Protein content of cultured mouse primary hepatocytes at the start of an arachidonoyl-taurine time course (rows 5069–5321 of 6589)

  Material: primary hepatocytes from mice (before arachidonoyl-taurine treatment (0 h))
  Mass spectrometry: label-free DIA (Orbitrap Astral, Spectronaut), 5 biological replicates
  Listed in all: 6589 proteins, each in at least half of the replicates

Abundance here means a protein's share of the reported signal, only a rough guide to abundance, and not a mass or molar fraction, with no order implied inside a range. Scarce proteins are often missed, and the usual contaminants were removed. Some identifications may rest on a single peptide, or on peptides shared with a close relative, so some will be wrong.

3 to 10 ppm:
gene_name,protein
Adgre1,Adhesion G protein-coupled receptor E1
Agmo,Alkylglycerol monooxygenase
Alpl,"Alkaline phosphatase, tissue-nonspecific isozyme"
Appl1,DCC-interacting protein 13-alpha
Arl6ip4,ADP-ribosylation factor-like protein 6-interacting protein 4
Arln,Sarcoplasmic/endoplasmic reticulum calcium ATPase regulator ARLN
Armcx3,Armadillo repeat-containing X-linked protein 3
Asap1,"Arf-GAP with SH3 domain, ANK repeat and PH domain-containing protein 1"
Atf6,Cyclic AMP-dependent transcription factor ATF-6 alpha
Atg5,Autophagy protein 5
Atn1,Atrophin-1
Atp5mc1,"ATP synthase F(0) complex subunit C1, mitochondrial"
Bbc3,Bcl-2-binding component 3
Bcl2l11,Bcl-2-like protein 11
Bin1,Myc box-dependent-interacting protein 1
Bmpr2,Bone morphogenetic protein receptor type-2
Brix1,Ribosome biogenesis protein BRX1 homolog
C2,Complement C2
Camsap3,Calmodulin-regulated spectrin-associated protein 3
Cbx8,Chromobox protein homolog 8
Ccdc6,Coiled-coil domain-containing protein 6
Ccdc97,Coiled-coil domain-containing protein 97
Cd59a,CD59A glycoprotein
Cebpg,CCAAT/enhancer-binding protein gamma
Cep170,Centrosomal protein of 170 kDa
Ces1h,Carboxylic ester hydrolase
Cetn3,Centrin-3
Ciapin1,Anamorsin
Clcn3,H(+)/Cl(-) exchange transporter 3
Clec1b,C-type lectin domain family 1 member B
Cln3,Battenin
Cnnm3,Metal transporter CNNM3
Cnot10,CCR4-NOT transcription complex subunit 10
Cog8,Conserved oligomeric Golgi complex subunit 8
Cryzl1,Quinone oxidoreductase-like protein 1
Csf1,Macrophage colony-stimulating factor 1
Csk,Tyrosine-protein kinase CSK
Ctla2a,Protein CTLA-2-alpha
Ctps1,CTP synthase 1
Custos,Protein CUSTOS
Cwc27,Spliceosome-associated protein CWC27 homolog
Cxcl16,C-X-C motif chemokine 16
Cxxc1,CXXC-type zinc finger protein 1
Cyba,Cytochrome b-245 light chain
Dab2,Disabled homolog 2
Dctn5,Dynactin subunit 5
Dctpp1,dCTP pyrophosphatase 1
Dcun1d3,DCN1-like protein 3
Ddx31,ATP-dependent DNA helicase DDX31
Defa20,Alpha-defensin 20
Dhx33,ATP-dependent RNA helicase DHX33
Dlgap4,Disks large-associated protein 4
Dnajb14,DnaJ homolog subfamily B member 14
Dnajc15,DnaJ homolog subfamily C member 15
Dnajc16,DnaJ homolog subfamily C member 16
Dnmt1,DNA (cytosine-5)-methyltransferase 1
Edem2,ER degradation-enhancing alpha-mannosidase-like protein 2
Efl1,Elongation factor-like GTPase 1
Eif2ak3,Eukaryotic translation initiation factor 2-alpha kinase 3
Eif2b2,Translation initiation factor eIF2B subunit beta
Elp1,Elongator complex protein 1
Esrra,Steroid hormone receptor ERR1
Evi5,Ecotropic viral integration site 5 protein
Exd2,Exonuclease 3'-5' domain-containing protein 2
Fam114a1,Protein Noxp20
Fam185a,Protein FAM185A
Fam25a,Protein FAM25A
Fbxo38,F-box only protein 38
Fpgs,"Folylpolyglutamate synthase, mitochondrial"
Furin,Furin
Gale,UDP-glucose 4-epimerase
Gcfc2,Intron Large complex component GCFC2
Gdf15,Growth/differentiation factor 15
Gdpd1,Lysophospholipase D GDPD1
Gfap,Glial fibrillary acidic protein
Glt28d2,UDP-N-acetylglucosamine transferase subunit ALG13
Gna12,Guanine nucleotide-binding protein subunit alpha-12
Gps2,G protein pathway suppressor 2
Gsk3b,Glycogen synthase kinase-3 beta
Hgfac,Hepatocyte growth factor activator serine protease
Hira,Protein HIRA
Hk2,Hexokinase-2
Hlcs,Biotin--protein ligase
Hpse,Heparanase
Hspa12b,Heat shock 70 kDa protein 12B
Ifi27,"Interferon, alpha-inducible protein 27"
Il13ra1,Interleukin-13 receptor subunit alpha-1
Il22ra1,Interleukin-22 receptor subunit alpha-1
Ints8,Integrator complex subunit 8
Itpr3,"Inositol 1,4,5-trisphosphate-gated calcium channel ITPR3"
Klhl9,Kelch-like protein 9
Lifr,Leukemia inhibitory factor receptor
Limd1,LIM domain-containing protein 1
Llgl1,Lethal(2) giant larvae protein homolog 1
Lratd2,LRAT domain containing 1
Lsm1,U6 snRNA-associated Sm-like protein LSm1
Ly96,Lymphocyte antigen 96
Malsu1,Mitochondrial assembly of ribosomal large subunit protein 1
Mcc,Mutated in colorectal cancers
Med12,Mediator of RNA polymerase II transcription subunit 12
Med28,Mediator of RNA polymerase II transcription subunit 28
Med6,Mediator of RNA polymerase II transcription subunit 6
Mms19,MMS19 nucleotide excision repair protein homolog
Mocs2,Molybdopterin synthase catalytic subunit
Mrtfb,Myocardin-related transcription factor B
Mtg2,Mitochondrial ribosome-associated GTPase 2
Mtmr2,"Phosphatidylinositol-3,5-bisphosphate 3-phosphatase MTMR2"
Mtrf1,"Peptide chain release factor 1, mitochondrial"
Mtx3,Metaxin
Mvb12a,Multivesicular body subunit 12A
N4bp2l2,NEDD4-binding protein 2-like 2
Nagk,N-acetyl-D-glucosamine kinase
Ncor2,Nuclear receptor corepressor 2
Nectin1,Nectin-1
Nedd1,Protein NEDD1
Nob1,RNA-binding protein NOB1
Nr2c2,Nuclear receptor subfamily 2 group C member 2
Nr3c1,Glucocorticoid receptor
Nrdc,Nardilysin
Nsun5,28S rRNA (cytosine-C(5))-methyltransferase
Nudt1,Oxidized purine nucleoside triphosphate hydrolase
Nudt13,"NAD(P)H pyrophosphatase NUDT13, mitochondrial"
Nudt16l1,Tudor-interacting repair regulator protein
Nup188,Nucleoporin NUP188
Oaf,Out at first protein homolog
Osbpl11,Oxysterol-binding protein-related protein 11
Osgep,tRNA N6-adenosine threonylcarbamoyltransferase
Oxct1,"Succinyl-CoA:3-ketoacid coenzyme A transferase 1, mitochondrial"
P3h1,Prolyl 3-hydroxylase 1
Paip1,Polyadenylate-binding protein-interacting protein 1
Parp10,Protein mono-ADP-ribosyltransferase PARP10
Parp16,Protein mono-ADP-ribosyltransferase PARP16
Patj,InaD-like protein
Pde4dip,Myomegalin
Pdzd8,PDZ domain-containing protein 8
Pelo,Protein pelota homolog
Pex2,Peroxisome biogenesis factor 2
Pfkfb1,"6-phosphofructo-2-kinase/fructose-2,6-bisphosphatase 1"
Phc2,Polyhomeotic-like protein 2
Pigl,N-acetylglucosaminyl-phosphatidylinositol de-N-acetylase
Pigx,"GPI alpha-1,4-mannosyltransferase I, stabilizing subunit"
Pik3ap1,Phosphoinositide 3-kinase adapter protein 1
Pik3r4,Phosphoinositide 3-kinase regulatory subunit 4
Pir,Pirin
Plgrkt,Plasminogen receptor (KT)
Poglut2,Protein O-glucosyltransferase 2
Pop7,Ribonuclease P protein subunit p20
Ppp6r1,Serine/threonine-protein phosphatase 6 regulatory subunit 1
Pros1,Vitamin K-dependent protein S
Psmg1,Proteasome assembly chaperone 1
Ptdss1,Phosphatidylserine synthase 1
Ptpn11,Tyrosine-protein phosphatase non-receptor type 11
Ptprf,Receptor-type tyrosine-protein phosphatase F
Q6PIU9,Uncharacterized protein FLJ45252 homolog
Q8BN57,Protein C3orf33 homolog
Q9D8L0,Uncharacterized protein C11orf52 homolog
Q9D9H8,Mitochondrial protein C2orf69 homolog
Rab11a,Ras-related protein Rab-11A
Rabep1,Rab GTPase-binding effector protein 1
Ralgapa2,Ral GTPase-activating protein subunit alpha-2
Rap1gds1,Rap1 GTPase-GDP dissociation stimulator 1
Rasip1,Ras-interacting protein 1
Rassf8,Ras association domain-containing protein 8
Rbbp9,Serine hydrolase RBBP9
Rbfa,"Putative ribosome-binding factor A, mitochondrial"
Rbm4,RNA-binding protein 4
Rbpj,Recombining binding protein suppressor of hairless
Rcc2,Protein RCC2
Rce1,CAAX prenyl protease 2
Rexo4,RNA exonuclease 4
Rffl,E3 ubiquitin-protein ligase rififylin
Rfx5,DNA-binding protein Rfx5
Ripk1,Receptor-interacting serine/threonine-protein kinase 1
Rmnd5a,E3 ubiquitin-protein ligase RMND5A
Rpap3,RNA polymerase II-associated protein 3
Rpp40,Ribonuclease P protein subunit p40
Rprd1a,Regulation of nuclear pre-mRNA domain-containing protein 1A
Scyl2,SCY1-like protein 2
Serac1,Protein SERAC1
Setd3,Actin-histidine N-methyltransferase
Setdb2,Histone-lysine N-methyltransferase SETDB2
Sfr1,Swi5-dependent recombination DNA repair protein 1 homolog
Sft2d2,Vesicle transport protein SFT2B
Sgf29,SAGA-associated factor 29
Sh3bgrl2,SH3 domain-binding glutamic acid-rich-like protein 2
Sh3glb2,Endophilin-B2
Shank3,SH3 and multiple ankyrin repeat domains protein 3
Shc1,SHC-transforming protein 1
Skap2,Src kinase-associated phosphoprotein 2
Slc25a19,Mitochondrial thiamine pyrophosphate carrier
Slc25a30,Kidney mitochondrial carrier protein 1
Slc25a40,Mitochondrial glutathione transporter SLC25A40
Slc35b1,Solute carrier family 35 member B1
Slc47a1,Multidrug and toxin extrusion protein 1
Slc4a7,Sodium bicarbonate cotransporter 3
Sod3,Extracellular superoxide dismutase [Cu-Zn]
Specc1l,Cytospin-A
Srcap,Snf2-related CREBBP activator protein
Srpk1,SRSF protein kinase 1
St3gal6,"Type 2 lactosamine alpha-2,3-sialyltransferase"
St7,Suppressor of tumorigenicity 7 protein
Stard3,StAR-related lipid transfer protein 3
Stk11ip,Serine/threonine-protein kinase 11-interacting protein
Strip1,Striatin-interacting protein 1
Stxbp1,Syntaxin-binding protein 1
Sult5a1,Sulfotransferase
Supt7l,STAGA complex 65 subunit gamma
Taf4,TATA-box binding protein associated factor 4
Taf7,Transcription initiation factor TFIID subunit 7
Tbc1d24,TBC1 domain family member 24
Tma16,Translation machinery-associated protein 16
Tma7,Translation machinery-associated protein 7
Tmem143,Transmembrane protein 143
Tmem147,BOS complex subunit TMEM147
Tmem53,Transmembrane protein 53
Tnfaip1,BTB/POZ domain-containing adapter for CUL3-mediated RhoA degradation protein 2
Tnfrsf1b,Tumor necrosis factor receptor superfamily member 1B
Tnfrsf23,Tumor necrosis factor receptor superfamily member 23
Tnpo3,Transportin-3
Tnrc6b,Trinucleotide repeat-containing gene 6B protein
Tns3,Tensin-3
Toe1,Target of EGR1 protein 1
Tprn,Taperin
Trim7,E3 ubiquitin-protein ligase TRIM7
Trmt2a,tRNA (uracil-5-)-methyltransferase homolog A
Trrap,Transformation/transcription domain-associated protein
Tubgcp3,Gamma-tubulin complex component 3
Txnl4a,Thioredoxin-like protein 4A
Uap1l1,UDP-N-acetylhexosamine pyrophosphorylase-like protein 1
Uba2,SUMO-activating enzyme subunit 2
Ubap1,Ubiquitin-associated protein 1
Ubr5,E3 ubiquitin-protein ligase UBR5
Ubxn7,UBX domain-containing protein 7
Unc119b,Protein unc-119 homolog B
Upb1,Beta-ureidopropionase
Uprt,Uracil phosphoribosyltransferase homolog
Usp4,Ubiquitin carboxyl-terminal hydrolase 4
Usp48,Ubiquitin carboxyl-terminal hydrolase 48
Uxs1,UDP-glucuronic acid decarboxylase 1
Vasp,Vasodilator-stimulated phosphoprotein
Vldlr,Very low-density lipoprotein receptor
Vps13b,Intermembrane lipid transfer protein VPS13B
Vps28,Vacuolar protein sorting-associated protein 28 homolog
Vps37c,Vacuolar protein sorting-associated protein 37C
Wdr91,WD repeat-containing protein 91
Xrn1,5'-3' exoribonuclease 1
Yif1a,Protein YIF1A
Ythdf1,YTH domain-containing family protein 1
Zdhhc17,Palmitoyltransferase ZDHHC17
Zfand2b,AN1-type zinc finger protein 2B
Zfand3,AN1-type zinc finger protein 3
Zfyve1,Zinc finger FYVE domain-containing protein 1
Znf219,Zinc finger protein 219